LOC_Os12g07110 4-coumarate--CoA ligase, Oryza sativa

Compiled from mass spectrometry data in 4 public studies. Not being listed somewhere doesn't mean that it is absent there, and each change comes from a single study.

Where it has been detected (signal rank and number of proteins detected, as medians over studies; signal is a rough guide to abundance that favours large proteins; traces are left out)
• leaf (Oryza sativa with Magnaporthe oryzae); no. 320 of 2300 (1 study)
• seedling; no. 1000 of 4200 (1 study)
• shoot; no. 2800 of 4300 (1 study)
• shoot (Oryza sativa with Rhizoctonia solani); no. 3000 of 4300 (1 study)

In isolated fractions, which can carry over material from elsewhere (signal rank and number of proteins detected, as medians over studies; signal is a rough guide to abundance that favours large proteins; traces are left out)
• leaf, plasma membrane; no. 370 of 2000 (1 study)